**Proteins co-immunoprecipitated with p62 (SQSTM1) from untreated human A549 lung carcinoma cells, compared with IgG control (1 to 227 of 682)**

p62, also called sequestosome-1, is a selective autophagy receptor that binds ubiquitinated cargo and LC3 and forms cytoplasmic condensates known as p62 bodies. Lysates of untreated A549 human lung adenocarcinoma cells were immunoprecipitated with an anti-p62 antibody or a matched rabbit IgG control. The bound proteins were identified by label-free data-independent mass spectrometry to define which proteins associate specifically with p62.

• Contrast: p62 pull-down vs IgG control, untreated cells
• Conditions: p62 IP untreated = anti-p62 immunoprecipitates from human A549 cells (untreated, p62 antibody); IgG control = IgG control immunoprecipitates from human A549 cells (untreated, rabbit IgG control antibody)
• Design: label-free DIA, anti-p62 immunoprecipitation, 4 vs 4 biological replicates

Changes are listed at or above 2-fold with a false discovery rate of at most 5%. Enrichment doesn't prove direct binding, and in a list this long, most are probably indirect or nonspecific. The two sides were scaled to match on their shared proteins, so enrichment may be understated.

Of 3704 proteins tested, 682 were enriched.

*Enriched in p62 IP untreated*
gene name	name	factor	consistent replicates
MAP1B	Microtubule-associated protein 1B	100-fold	4/4
PRMT1	Protein arginine N-methyltransferase 1	85-fold	4/4
SQSTM1	Sequestosome-1	70-fold	4/4
ERC1	ELKS/Rab6-interacting/CAST family member 1	68-fold	4/4
NIPSNAP2	Protein NipSnap homolog 2	53-fold	4/4
MMUT	Methylmalonyl-CoA mutase, mitochondrial	52-fold	4/4
CEP170	Centrosomal protein of 170 kDa	50-fold	4/4
TMEM160	Transmembrane protein 160	44-fold	4/4
GPC1	Glypican-1	41-fold	4/4
NIPSNAP1	Protein NipSnap homolog 1	41-fold	4/4
FTSJ3	pre-rRNA 2'-O-ribose RNA methyltransferase FTSJ3	38-fold	4/4
UCHL1	Ubiquitin carboxyl-terminal hydrolase isozyme L1	27-fold	4/4
KLHL2	Kelch-like protein 2	27-fold	4/4
LRRFIP1	Leucine-rich repeat flightless-interacting protein 1	25-fold	4/4
MAP1LC3A	Microtubule-associated protein 1 light chain 3 alpha	24-fold	4/4
EHMT1	Histone-lysine N-methyltransferase EHMT1	23-fold	4/4
PUSL1	tRNA pseudouridine synthase-like 1	22-fold	4/4
FLII	Protein flightless-1 homolog	21-fold	4/4
FGF2	Fibroblast growth factor 2	20-fold	4/4
AGRN	Agrin	20-fold	4/4
STK3	Serine/threonine-protein kinase 3	19-fold	4/4
NBR1	Next to BRCA1 gene 1 protein	19-fold	4/4
SPAG9	C-Jun-amino-terminal kinase-interacting protein 4	18-fold	4/4
KIFC3	Kinesin-like protein KIFC3	18-fold	4/4
EPDR1	Mammalian ependymin-related protein 1	16-fold	4/4
ZNF207	BUB3-interacting and GLEBS motif-containing protein ZNF207	16-fold	4/4
LAMA5	Laminin subunit alpha-5	14-fold	4/4
QARS1	Glutamine--tRNA ligase	14-fold	4/4
MAP1A	Microtubule-associated protein 1A	14-fold	4/4
BUB3	Mitotic checkpoint protein BUB3	14-fold	4/4
AIMP2	Aminoacyl tRNA synthase complex-interacting multifunctional protein 2	12-fold	4/4
EEF1E1	Eukaryotic translation elongation factor 1 epsilon-1	12-fold	4/4
DARS1	Aspartate--tRNA ligase, cytoplasmic	12-fold	4/4
LAMB1	Laminin subunit beta-1	11-fold	4/4
RANBP1	Ran-specific GTPase-activating protein	11-fold	4/4
USP5	Ubiquitin carboxyl-terminal hydrolase 5	11-fold	4/4
RARS1	Arginine--tRNA ligase, cytoplasmic	11-fold	4/4
SRP9	Signal recognition particle 9 kDa protein	11-fold	4/4
KARS1	Lysine--tRNA ligase	11-fold	4/4
NPAT	Protein NPAT	11-fold	4/4
RPP25	Ribonuclease P protein subunit p25	11-fold	4/4
AIMP1	Aminoacyl tRNA synthase complex-interacting multifunctional protein 1	10-fold	4/4
EPRS1	Bifunctional glutamate/proline--tRNA ligase	9.9-fold	4/4
MARS1	Methionine--tRNA ligase, cytoplasmic	9.8-fold	4/4
LAMC1	Laminin subunit gamma-1	9.8-fold	4/4
PRDX4	Peroxiredoxin-4	9.6-fold	4/4
IARS1	Isoleucine--tRNA ligase, cytoplasmic	9.5-fold	4/4
C18orf21	UPF0711 protein C18orf21	9.5-fold	4/4
GABARAPL2	Gamma-aminobutyric acid receptor-associated protein-like 2	9.5-fold	4/4
PHGDH	D-3-phosphoglycerate dehydrogenase	9.4-fold	4/4
TAF15	TATA-binding protein-associated factor 2N	9.1-fold	4/4
HSPA4	Heat shock 70 kDa protein 4	9.1-fold	4/4
POP1	Ribonucleases P/MRP protein subunit POP1	8.9-fold	4/4
SRP14	Signal recognition particle 14 kDa protein	8.7-fold	4/4
OGT	UDP-N-acetylglucosamine--peptide N-acetylglucosaminyltransferase 110 kDa subunit	8.5-fold	4/4
CDYL	Chromodomain Y-like protein	8.2-fold	4/4
POP4	Ribonuclease P protein subunit p29	7.9-fold	4/4
SDCBP	Syntenin-1	7.9-fold	4/4
HSPB8	Heat shock protein beta-8	7.6-fold	4/4
CASP8AP2	CASP8-associated protein 2	7.4-fold	4/4
RPP14	Ribonuclease P protein subunit p14	6.9-fold	4/4
COG1	Conserved oligomeric Golgi complex subunit 1	6.9-fold	4/4
COG2	Conserved oligomeric Golgi complex subunit 2	6.9-fold	4/4
TFE3	Transcription factor E3	6.9-fold	4/4
STK4	Serine/threonine-protein kinase 4	6.9-fold	4/4
NPM1	Nucleophosmin	6.9-fold	4/4
CALCOCO2	Calcium-binding and coiled-coil domain-containing protein 2	6.8-fold	4/4
ZNF146	Zinc finger protein OZF	6.7-fold	4/4
RPL13A	Large ribosomal subunit protein uL13	6.5-fold	4/4
RPP38	Ribonuclease P protein subunit p38	6.5-fold	4/4
BAG3	BAG family molecular chaperone regulator 3	6.5-fold	4/4
CALCOCO1	Calcium-binding and coiled-coil domain-containing protein 1	6.4-fold	4/4
TLN2	Talin-2	6.4-fold	3/3
RPL36A	Large ribosomal subunit protein eL42	6.3-fold	4/4
YY1	Transcriptional repressor protein YY1	6.3-fold	4/4
NEPRO	Nucleolus and neural progenitor protein	6.1-fold	4/4
MAK16	Protein MAK16 homolog	6-fold	4/4
UBFD1	Ubiquitin domain-containing protein UBFD1	5.9-fold	4/4
RPL18	Large ribosomal subunit protein eL18	5.9-fold	4/4
LARS1	Leucine--tRNA ligase, cytoplasmic	5.8-fold	4/4
ARPC2	Actin-related protein 2/3 complex subunit 2	5.8-fold	4/4
BOP1	Ribosome biogenesis protein BOP1	5.7-fold	4/4
SLC25A15	Mitochondrial ornithine transporter 1	5.7-fold	4/4
RBM28	RNA-binding protein 28	5.7-fold	4/4
SPART	Spartin	5.7-fold	4/4
COG3	Conserved oligomeric Golgi complex subunit 3	5.6-fold	4/4
RPP30	Ribonuclease P protein subunit p30	5.6-fold	4/4
ICE1	Little elongation complex subunit 1	5.5-fold	4/4
BRIX1	Ribosome biogenesis protein BRX1 homolog	5.5-fold	4/4
TRIM26	Tripartite motif-containing protein 26	5.5-fold	4/4
RPL8	Large ribosomal subunit protein uL2	5.5-fold	4/4
LACTB	Serine beta-lactamase-like protein LACTB, mitochondrial	5.5-fold	4/4
RPL36	Large ribosomal subunit protein eL36	5.5-fold	4/4
TNIP1	TNFAIP3-interacting protein 1	5.5-fold	4/4
RPS20	Small ribosomal subunit protein uS10	5.4-fold	4/4
MAGED1	Melanoma-associated antigen D1	5.3-fold	4/4
EBNA1BP2	Probable rRNA-processing protein EBP2	5.3-fold	4/4
ERF	ETS domain-containing transcription factor ERF	5.3-fold	4/4
SAR1A	Small COPII coat GTPase SAR1A	5.2-fold	4/4
RBL1	Retinoblastoma-like protein 1	5.2-fold	4/4
IPO7	Importin-7	5.1-fold	4/4
NOP2	28S rRNA (cytosine(4447)-C(5))-methyltransferase	5.1-fold	4/4
TRIM4	E3 ubiquitin-protein ligase TRIM4	5-fold	4/4
RPP40	Ribonuclease P protein subunit p40	5-fold	4/4
RPL7A	Large ribosomal subunit protein eL8	4.9-fold	4/4
RPL7	Large ribosomal subunit protein uL30	4.9-fold	4/4
RSL1D1	Ribosomal L1 domain-containing protein 1	4.9-fold	4/4
NOP16	Nucleolar protein 16	4.8-fold	4/4
ERGIC2	Endoplasmic reticulum-Golgi intermediate compartment protein 2	4.8-fold	4/4
RPL15	Large ribosomal subunit protein eL15	4.8-fold	4/4
GTPBP4	GTP-binding protein 4	4.7-fold	4/4
RPS8	Small ribosomal subunit protein eS8	4.7-fold	4/4
RPL3	Large ribosomal subunit protein uL3	4.7-fold	4/4
TUBA1B/TUBA1A/TUBA1C	Tubulin alpha-1B chain	4.7-fold	4/4
RPL4	Large ribosomal subunit protein uL4	4.7-fold	4/4
COG4	Conserved oligomeric Golgi complex subunit 4	4.7-fold	4/4
CYBC1	Cytochrome b-245 chaperone 1	4.7-fold	4/4
RPL36AL	Ribosomal protein eL42-like	4.6-fold	4/4
HSP90AA1	Heat shock protein HSP 90-alpha	4.6-fold	4/4
TAX1BP1	Tax1-binding protein 1	4.6-fold	4/4
RPL18A	Large ribosomal subunit protein eL20	4.6-fold	4/4
NRP1	Neuropilin-1	4.6-fold	4/4
RPS9	Small ribosomal subunit protein uS4	4.6-fold	4/4
TMOD3	Tropomodulin-3	4.6-fold	4/4
RPS6	Small ribosomal subunit protein eS6	4.6-fold	4/4
ATG9A	Autophagy-related protein 9A	4.5-fold	4/4
NIP7	60S ribosome subunit biogenesis protein NIP7 homolog	4.5-fold	4/4
PPAN	Suppressor of SWI4 1 homolog	4.5-fold	4/4
MRTO4	mRNA turnover protein 4 homolog	4.5-fold	4/4
RPL21	Large ribosomal subunit protein eL21	4.5-fold	4/4
ABCF2	ATP-binding cassette sub-family F member 2	4.4-fold	4/4
RPL34	Large ribosomal subunit protein eL34	4.4-fold	4/4
MAP4	Microtubule-associated protein 4	4.4-fold	4/4
LUZP1	Leucine zipper protein 1	4.3-fold	4/4
RPL28	Large ribosomal subunit protein eL28	4.2-fold	4/4
RPL14	Large ribosomal subunit protein eL14	4.2-fold	4/4
LLGL1	Lethal(2) giant larvae protein homolog 1	4.2-fold	4/4
NCL	Nucleolin	4.2-fold	4/4
RPLP2	Large ribosomal subunit protein P2	4.2-fold	4/4
RPL30	Large ribosomal subunit protein eL30	4.1-fold	4/4
SLC4A1AP	Kanadaptin	4.1-fold	4/4
RRP8	Ribosomal RNA-processing protein 8	4.1-fold	4/4
ICE2	Little elongation complex subunit 2	4-fold	4/4
RPS27A	Ubiquitin-ribosomal protein eS31 fusion protein	4-fold	4/4
PDCD6	Programmed cell death protein 6	4-fold	4/4
CDC37	Hsp90 co-chaperone Cdc37	4-fold	4/4
KLF5	Krueppel-like factor 5	4-fold	4/4
HNRNPM	Heterogeneous nuclear ribonucleoprotein M	4-fold	4/4
HSP90AB1	Heat shock protein HSP 90-beta	3.9-fold	4/4
RPL17	Large ribosomal subunit protein uL22	3.9-fold	4/4
FAM83D	Protein FAM83D	3.9-fold	4/4
SLC25A11	Mitochondrial 2-oxoglutarate/malate carrier protein	3.9-fold	4/4
PHLDA1	Pleckstrin homology-like domain family A member 1	3.9-fold	4/4
DCTPP1	dCTP pyrophosphatase 1	3.9-fold	4/4
CHMP3	Charged multivesicular body protein 3	3.8-fold	4/4
TOR4A	Torsin-4A	3.8-fold	4/4
PUM3	Pumilio homolog 3	3.8-fold	4/4
RPL10A	Large ribosomal subunit protein uL1	3.8-fold	4/4
NR2F2	COUP transcription factor 2	3.8-fold	4/4
RPL29	Large ribosomal subunit protein eL29	3.8-fold	4/4
SRPK2	SRSF protein kinase 2	3.8-fold	4/4
RPL6	Large ribosomal subunit protein eL6	3.8-fold	4/4
EMD	Emerin	3.8-fold	4/4
KIF2A	Kinesin-like protein KIF2A	3.8-fold	4/4
AHSA1	Activator of 90 kDa heat shock protein ATPase homolog 1	3.7-fold	4/4
KSR1	Kinase suppressor of Ras 1	3.7-fold	4/4
RHOT2	Mitochondrial Rho GTPase 2	3.7-fold	4/4
RPL13	Large ribosomal subunit protein eL13	3.7-fold	4/4
SLC25A1	Tricarboxylate transport protein, mitochondrial	3.7-fold	4/4
RRBP1	Ribosome-binding protein 1	3.7-fold	4/4
RPS14	Small ribosomal subunit protein uS11	3.7-fold	4/4

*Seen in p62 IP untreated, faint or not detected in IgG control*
symbol	name	replicates detected
BUB1	Mitotic checkpoint serine/threonine-protein kinase BUB1	4/4
RASSF5	Ras association domain-containing protein 5	4/4
RASSF3	Ras association domain-containing protein 3	4/4
ENOSF1	Mitochondrial enolase superfamily member 1	4/4
GPC6	Glypican-6	4/4
PRKX	cAMP-dependent protein kinase catalytic subunit PRKX	4/4
SKP1	S-phase kinase-associated protein 1	4/4
SNPH	Syntaphilin	4/4
TBCCD1	TBCC domain-containing protein 1	4/4
TSPYL5	Testis-specific Y-encoded-like protein 5	4/4
RNF114	E3 ubiquitin-protein ligase RNF114	4/4
LAMA3	Laminin subunit alpha-3	4/4
ZNF561	Zinc finger protein 561	4/4
SDC4	Syndecan-4	4/4
AP4M1	AP-4 complex subunit mu-1	4/4
INO80B	INO80 complex subunit B	4/4
RASSF1	Ras association domain-containing protein 1	4/4
POP7	Ribonuclease P protein subunit p20	4/4
CAPN10	Calpain-10	4/4
PPP2R3B	Serine/threonine-protein phosphatase 2A regulatory subunit B'' subunit beta	4/4
DAG1	Dystroglycan 1	4/4
TMUB1	Transmembrane and ubiquitin-like domain-containing protein 1	4/4
DCAF8	DDB1- and CUL4-associated factor 8	4/4
TPRG1L	Tumor protein p63-regulated gene 1-like protein	4/4
TRIM44	Tripartite motif-containing protein 44	4/4
HDAC6	Protein deacetylase HDAC6	4/4
MAP2K5	Dual specificity mitogen-activated protein kinase kinase 5	4/4
NSUN4	5-cytosine rRNA methyltransferase NSUN4	4/4
TBC1D9B	TBC1 domain family member 9B	4/4
PPIF	Peptidyl-prolyl cis-trans isomerase F, mitochondrial	4/4
CHLSN	Protein cholesin	4/4
CTC1	CST complex subunit CTC1	4/4
LRRK2	Leucine-rich repeat serine/threonine-protein kinase 2	4/4
JADE3	Protein Jade-3	4/4
UCHL3	Ubiquitin carboxyl-terminal hydrolase isozyme L3	4/4
SIRT1	NAD-dependent protein deacetylase sirtuin-1	4/4
GPX4	Phospholipid hydroperoxide glutathione peroxidase GPX4	4/4
CLIC4	Chloride intracellular channel protein 4	4/4
STX17	Syntaxin-17	4/4
YY2	Transcription factor YY2	4/4
VAV2	Guanine nucleotide exchange factor VAV2	4/4
MTFP1	Mitochondrial fission process protein 1	4/4
LTBP4	Latent-transforming growth factor beta-binding protein 4	4/4
ZNF114	Zinc finger protein 114	4/4
E2F4	Transcription factor E2F4	4/4
GABARAP	Gamma-aminobutyric acid receptor-associated protein	4/4
CLSTN1	Calsyntenin-1	4/4
SPINDOC	Spindlin interactor and repressor of chromatin-binding protein	4/4
PJA2	E3 ubiquitin-protein ligase Praja-2	4/4
PUS7	Pseudouridylate synthase 7 homolog	4/4
FAM193A		4/4
COG6	Conserved oligomeric Golgi complex subunit 6	4/4
HECW1	E3 ubiquitin-protein ligase HECW1	4/4
NPRL3	GATOR1 complex protein NPRL3	4/4
AK6	Adenylate kinase isoenzyme 6	4/4
LOXL2	Lysyl oxidase homolog 2	4/4

Besides p62 itself, the enriched set includes its established partners NBR1, the autophagosome protein LC3A (MAP1LC3A), the Cullin-3 substrate adaptor KLHL2 and the ubiquitin-binding protein TNIP1, along with SKP1 and RNF114 from the ubiquitin system. NIPSNAP1 and NIPSNAP2, mitochondrial proteins that recruit autophagy receptors during mitophagy, are also strongly enriched. Some co-purifying proteins may bind indirectly through p62 oligomers or condensates rather than through direct contact.